Homo sapiens Lysyl oxidase homolog 3 (LOXL3) [P58215]

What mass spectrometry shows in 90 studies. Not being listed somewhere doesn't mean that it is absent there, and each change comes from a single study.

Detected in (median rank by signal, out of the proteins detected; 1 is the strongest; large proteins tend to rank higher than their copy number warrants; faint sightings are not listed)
- outer annulus fibrosus; #140 of 1500 (1 study)
- NP/inner annulus fibrosus; #130 of 990 (1 study)
- inner annulus fibrosus; #130 of 970 (1 study)
- nucleus pulposus; #140 of 830 (1 study)
- MD55A3 cells; #780 of 7700 (1 study)
- 1321N1 cells; #980 of 11000 (1 study)
- articular cartilage; #640 of 3800 (2 studies, 230 to 1000)
- lens capsule; #300 of 680 (2 studies, 240 to 350)
- inner limiting membrane; #330 of 670 (1 study)
- RH36 cells; #1200 of 4300 (1 study)
- amniotic fluid; #790 of 1700 (2 studies, 610 to 970)
- epiretinal membrane; #650 of 1200 (1 study)
- K029A cells; #1600 of 6300 (1 study)
- intervertebral disc; #750 of 1400 (1 study)
- MO3.13 cells; #1200 of 3200 (1 study)
- platelets; #1300 of 3500 (5 studies, 1100 to 2500)
- valve interstitial cells; #2000 of 7600 (1 study)
- blood platelets; #1600 of 3700 (2 studies, 1400 to 1800)
- aqueous humor; #1000 of 1500 (2 studies, 760 to 1300)
- thoracic aorta; #2400 of 6800 (1 study)
- RD cells; #2800 of 7700 (2 studies, 1100 to 4600)
- A375 cells; #2800 of 6100 (6 studies, 1500 to 3600)
- astrocytes (Homo sapiens with Severe acute respiratory syndrome coronavirus 2); #2700 of 5600 (1 study)
- HFFF-TERT fibroblasts (Homo sapiens with human cytomegalovirus); #3100 of 7300 (1 study)
- foreskin fibroblasts; #3100 of 7200 (1 study)
- lentoid bodies; #3400 of 8700 (1 study)
- peripheral blood mononuclear cells; #3000 of 6500 (2 studies, 2600 to 3300)
- astrocytes (Homo sapiens with Human immunodeficiency virus 1 with Severe acute respiratory syndrome coronavirus 2); #2800 of 5600 (1 study)
- cerebral organoids; #3100 of 6800 (3 studies, 2600 to 4300)
- mesangial cells; #3200 of 6800 (1 study)
- HL-60 cells; #2900 of 5700 (1 study)
- midbrain organoids; #3100 of 6300 (1 study)
- astrocytes; #2900 of 5600 (1 study)
- BJ-5ta cells; #3200 of 6400 (1 study)
- SK-MEL-147 cells; #3600 of 8000 (1 study)
- iPSC-derived cardiac cells; #3400 of 6800 (1 study)
- cardiac fibroblasts; #2600 of 3900 (1 study)
- SK-MEL-28 cells; #4300 of 11000 (1 study)
- HT-1080 cells; #3900 of 8500 (2 studies, 3500 to 4400)
- fibroblasts; #3700 of 7300 (1 study)
- synovial membrane; #3700 of 7000 (1 study)
- Kasumi-1 cells; #3200 of 5200 (2 studies, 2700 to 3600)
- fibroblasts (Homo sapiens with Murine respirovirus); #3800 of 7300 (1 study)
- embryoid bodies; #3800 of 7200 (1 study)
- BT40 cells; #3200 of 4600 (1 study)
- ME-1 cells; #3700 of 5800 (1 study)
- KG-1 cells; #3800 of 6000 (1 study)
- PLB-985 cells; #3800 of 5900 (1 study)
- UT-7 cells; #3800 of 5900 (1 study)
- 1BR3-hTERT cells; #4300 of 7400 (1 study)
- Hs 578T cells; #4000 of 5800 (1 study)
- choroid plexus organoids; #4200 of 6300 (1 study)
- HFFF2 cells; #4500 of 6700 (1 study)
- melanoma; #4700 of 7300 (1 study)
- HCT116 cells; #5700 of 9900 (2 studies, 4800 to 6600)
- iPSC-derived cardiomyocytes; #6900 of 11000 (1 study)
- HEK293 cells; #7000 of 11000 (1 study)
- Merkel cell carcinoma xenograft tumor (Homo sapiens with Mus musculus); #7300 of 11000 (1 study)

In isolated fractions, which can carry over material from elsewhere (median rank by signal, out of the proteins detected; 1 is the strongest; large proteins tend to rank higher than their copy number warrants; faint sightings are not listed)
- Kelly cells, culture medium; #130 of 690 (1 study)
- cerebral organoids, extracellular vesicles; #180 of 1300 (1 study)
- NB-19 cells, culture medium; #170 of 750 (1 study)
- ASC52telo cells, extracellular vesicles; #400 of 3700 (1 study)
- fibroblasts, culture medium; #260 of 1300 (1 study)
- platelets, secretome; #370 of 1900 (1 study)
- iPSC-derived cardiomyocytes, culture medium; #340 of 1500 (1 study)
- bone marrow mesenchymal stromal cells, culture medium; #380 of 1900 (1 study)
- mesenchymal stromal cells, extracellular vesicles; #580 of 2200 (1 study)
- iPSC-derived cardiac fibroblast matrix, decellularized extracellular matrix; #960 of 5700 (1 study)
- stem cells from human exfoliated deciduous teeth, culture medium; #610 of 2100 (1 study)
- glioblastoma cells, culture medium; #670 of 2300 (1 study)

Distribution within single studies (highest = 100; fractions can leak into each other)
- central nervous system cancer cell lines 100, soft tissue cancer cell lines 91, thyroid cancer cells 51, skin cancer cell lines 51, down to prostate cancer cell lines 8
- foreskin fibroblasts 100, embryoid bodies 64, induced pluripotent stem cells 21
- HL-60 cells 100, ME-1 cells 59, Kasumi-1 cells 57, Mono-Mac-6 cells 55, down to MV4-11 cells 35
- SH-4 cells 100, RPMI-7951 cells 59, A375 cells 20, SK-MEL-3 cells 5, down to SK-MEL-1 cells 2
- SK-MEL-147 cells 100, SK-MEL-2 cells 15
- GIN28 cells 100
- GIN28 cells membranes 100
- K562 cells 100, MOLM-16 cells 96, NOMO-1 cells 26

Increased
- osteogenic induction for 14 days vs growth medium (day 0), mock control cells — human ASC/TERT1 adipose-derived mesenchymal stem cells carrying an empty vector — 4.4× (n=3)
- osteogenic induction for 14 days vs growth medium (day 0), control shRNA cells — human ASC/TERT1 adipose-derived mesenchymal stem cells carrying a control shRNA vector — 2× (n=3)
- c9+FTLD-TDP vs healthy control — brain tissue from human donors — 1.6× (n=10)
- 1% O2 for 24 h then 24 h normoxia vs healthy normoxia — choroid plexus organoids grown from a human stem cell line — 2.7× (n=9)
- embryoid bodies vs iPSCs — embryoid bodies differentiated from human hi12 iPSCs vs human hi12 induced pluripotent stem cells — 2.9× (n=3)
- Sendai virus (8 h) vs uninfected — human fibroblast cells — 1.4× (n=2)
- HSV-1 infection 36 h vs 0 h — human gingival fibroblasts cultured in vitro — 1.9× (n=3)
- HSV-1 infection 48 h vs 0 h — human gingival fibroblasts cultured in vitro — 1.7× (n=3)
- differentiated glioma cells vs glioma stem-like cells — conditioned medium of patient-derived human glioblastoma cell lines MGG4, MGG6 and MGG8 — 4.9× (n=3)
- MG132 (from 2 h after infection) vs no MG132, in vaccinia virus infection at 12 h — human HFFF-TERT fibroblasts — 1.9× (n=3)
- NCGC-6782 (1 µM, 24 h) vs DMSO — human HT-1080 cells — 1.9× (n=4)
- day 2 vs day 0 of neuronal differentiation — H9 human embryonic stem cells differentiating into induced neurons by NGN2 induction — 2× (n=2)
- day 4 vs day 0 of neuronal differentiation — H9 human embryonic stem cells differentiating into induced neurons by NGN2 induction — 1.8× (n=2)
- day 6 vs day 0 of neuronal differentiation — H9 human embryonic stem cells differentiating into induced neurons by NGN2 induction — 2.1× (n=2)
- day 8 vs day 0 of neuronal differentiation — H9 human embryonic stem cells differentiating into induced neurons by NGN2 induction — 2.4× (n=2); this study has 2 more such comparisons
- day 60 vs day 5 of maturation, cTnC D65A mutant — human iPSC-derived cardiomyocytes — quantified only in D65A day 60 flat (n=3)
- day 3 of neuronal differentiation vs undifferentiated iPSCs — human KOLF2.1J iPSCs differentiated into neurons in culture — 10× (n=5)
- day 7 of neuronal differentiation vs undifferentiated iPSCs — human KOLF2.1J iPSCs differentiated into neurons in culture — 6.9× (n=5)
- chronic BRAF-inhibitor resistant vs parental, both DMSO-treated — human K029A melanoma cells — 11× (n=3)
- wild-type FLI1 overexpression vs empty vector — human MEG-01 megakaryoblastic cells — 3.9× (n=4)
- 10 µM TCBPA vs DMSO (8 days) — in vitro differentiated human SGBS adipocytes — 3× (n=4)

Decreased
- CR-1-31-B (10 nM, 36 h) vs DMSO — BRAF-inhibitor-resistant human A375R melanoma cells selected with PLX4032 — 2.7× (n=4)
- about 26 weeks vs about 20 weeks of gestation — albumin-depleted amniotic fluid from pregnant women — 1.4× (n=7)
- about 31-33 weeks vs about 20 weeks of gestation — albumin-depleted amniotic fluid from pregnant women — 1.3× (n=7)
- inflammatory cytokines (TNF-alpha, IL-6, sIL-6R) vs untreated — culture medium of human articular cartilage explants — 9.5× (n=3, technical repeats)
- COVID-19 patients vs healthy controls — high-abundance-protein-depleted serum from adult humans — 1.5× (n=7)
- vaccinia virus 18 h vs 18 h mock — human HFFF-TERT fibroblasts — 1.6× (n=3)
- narciclasine (24 h) vs DMSO — human HMC3 microglial cells — 2.8× (n=3)
- Torin2 (24 h) vs DMSO — human HMC3 microglial cells — 1.8× (n=3)
- iPSC 201B7 vs parental dermal fibroblasts — human induced pluripotent stem cells 201B7 vs human dermal fibroblasts HDF1388 in culture — 3.6× (n=3)
- IFNγ (250 U/ml, 48 h) vs untreated — human MD55A3 melanoma cells — 8.6× (n=2)
- PMA (96 h) vs untreated — human MO3.13 oligodendroglial cell line — 2.5× (n=3)
- PMA vs untreated — human MO3.13 oligodendroglial cell line — 1.9× (n=3)
- differentiation for 10 days vs undifferentiated, wild type — human SH-SY5Y neuroblastoma cells — 4.9× (n=3)

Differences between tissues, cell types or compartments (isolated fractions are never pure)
- fibroblasts vs iPSCs — Homo sapiens — 4.4× higher (n=3)
- subacromial bursa vs supraspinatus tendon — Homo sapiens — 2.5× lower (n=7)